## GMDS GDP-D-mannose dehydratase in Gallus gallus [A0A1D5PD70]

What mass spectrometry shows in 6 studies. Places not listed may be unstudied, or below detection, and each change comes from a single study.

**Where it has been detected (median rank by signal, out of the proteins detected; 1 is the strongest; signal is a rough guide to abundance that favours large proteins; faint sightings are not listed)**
- bursa of Fabricius (Gallus gallus with Reticuloendotheliosis virus) | no. 1900 of 5600 (1 study)
- brain | no. 2800 of 6300 (1 study)
- DT40 cells | no. 2600 of 5100 (2 studies, 2100 to 3000)
- chondrogenic micromass culture | no. 3400 of 5900 (1 study)

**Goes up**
- chondrogenic micromass cultures from chicken embryonic limb bud chondroprogenitor cells | day 15 vs day 1 of chondrogenic culture | 3.5-fold (n=3)
- chondrogenic micromass cultures from chicken embryonic limb bud chondroprogenitor cells | day 6 vs day 1 of chondrogenic culture | 5.3-fold (n=3)

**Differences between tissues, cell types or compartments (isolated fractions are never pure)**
- Gallus gallus embryo cells | migrasomes (collagen) vs cell body | 1.5-fold lower (n=3)
- Gallus gallus embryo cells | migrasomes (trypsin) vs cell body | 1.8-fold lower (n=2)